NADH dehydrogenase [ubiquinone] 1 alpha subcomplex assembly factor 4 (NDUFAF4) in Bos taurus

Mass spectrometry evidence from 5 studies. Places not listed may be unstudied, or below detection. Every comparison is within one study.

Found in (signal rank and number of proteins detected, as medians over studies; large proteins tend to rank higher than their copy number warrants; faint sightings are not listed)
- 8-12 cell embryo	#370 of 1600 (1 study)
- embryo	#390 of 1700 (1 study)
- 4-6 cell embryo	#400 of 1600 (1 study)
- blastocyst	#750 of 2000 (1 study)
- kidney	#2900 of 5200 (1 study)
- granulosa cells	#2900 of 4100 (1 study)

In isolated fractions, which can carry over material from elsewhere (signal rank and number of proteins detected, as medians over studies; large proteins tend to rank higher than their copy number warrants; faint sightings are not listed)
- heart, mitochondria	#350 of 3500 (1 study)